ARFGAP1, ADP ribosylation factor GTPase activating protein 1, Sus scrofa [A0A286ZJ05]

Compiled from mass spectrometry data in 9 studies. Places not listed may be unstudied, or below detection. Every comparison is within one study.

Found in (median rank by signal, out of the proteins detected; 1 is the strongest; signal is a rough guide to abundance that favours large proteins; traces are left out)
* caudate nucleus: #1700 of 5100 (1 study)
* cerebral cortex: #1700 of 4600 (1 study)
* pancreas: #2000 of 6000 (1 study)
* anterior pituitary cells: #2100 of 6400 (1 study)
* duodenum: #1700 of 3500 (1 study)
* proximal colon: #1700 of 3500 (1 study)
* liver: #3200 of 5600 (1 study)
* pituitary gland: #3500 of 6400 (1 study)
* lung: #3600 of 6100 (1 study)
* pancreatic ductal organoids: #4300 of 8300 (1 study)
* longissimus dorsi muscle: #3500 of 5100 (1 study)